**Pseudomonas aeruginosa Phosphatidic acid phosphatase type 2/haloperoxidase domain-containing protein (PA4011)**

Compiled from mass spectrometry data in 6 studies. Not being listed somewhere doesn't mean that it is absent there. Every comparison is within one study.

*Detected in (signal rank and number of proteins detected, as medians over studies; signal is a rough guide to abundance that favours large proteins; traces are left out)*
• cultured cells (Pseudomonas aeruginosa with Pseudomonas phage WCHPA-P1) | #450 of 3400 (1 study)
• cultured cells | #1600 of 3900 (3 studies, 1400 to 2200)
• cultured cells (Pseudomonas aeruginosa with Pseudomonas phage phiKZ) | #1600 of 2700 (1 study)

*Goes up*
• Pseudomonas aeruginosa clinical isolate LESB58 grown in cation-adjusted Mueller-Hinton broth | carbenicillin (4 h) vs untreated 4 h control | 1.9× (n=4)

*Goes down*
• Pseudomonas aeruginosa PAO1 cells | 10 µM D3 vs DMSO | 1.8× (n=4)